TY1B-ER1 – Transposon Ty1-ER1 Gag-Pol polyprotein in Saccharomyces cerevisiae

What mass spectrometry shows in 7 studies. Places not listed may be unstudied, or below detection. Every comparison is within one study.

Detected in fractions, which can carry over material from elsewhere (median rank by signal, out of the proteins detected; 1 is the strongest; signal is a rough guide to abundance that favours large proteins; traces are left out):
- cultured cells, nucleus [no. 48 of 3400 (1 study)]
- cultured cells, chromatin [no. 320 of 4300 (2 studies, 2 to 630)]
- cultured cells, ribosomes [no. 310 of 1900 (1 study)]

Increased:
- 2 h recovery vs YPE growth, wild type — Saccharomyces cerevisiae cells — 4.4× (n=3)

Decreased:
- Zeocin vs untreated, in wild-type cells — chromatin fraction of alpha-factor G1-arrested Saccharomyces cerevisiae cells — 1.4× (n=3)
- desiccated and rehydrated soluble fraction vs total lysate — clarified lysate of Saccharomyces cerevisiae BY4742 cells from log-phase culture — 2.5× (n=3)

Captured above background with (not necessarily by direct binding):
- GFP-Atg11 pull-down vs GFP alone — anti-GFP pull-downs from phosphate-starved Saccharomyces cerevisiae cells — 39× (n=4)